Schizosaccharomyces pombe Cysteine synthase 2 (cys12)

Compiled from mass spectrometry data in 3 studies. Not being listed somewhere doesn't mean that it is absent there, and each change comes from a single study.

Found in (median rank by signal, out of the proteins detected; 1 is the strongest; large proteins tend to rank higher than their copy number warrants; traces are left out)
- cultured cells | #1500 of 3000 (2 studies)

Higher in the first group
- phosphate-free medium for 8 h vs before starvation, in Schizosaccharomyces pombe whole-cell lysates: 1.3x
- phosphate-free medium for 12 h vs before starvation, in Schizosaccharomyces pombe whole-cell lysates: 1.5x
- phosphate-free medium for 24 h vs before starvation, in Schizosaccharomyces pombe whole-cell lysates: 1.8x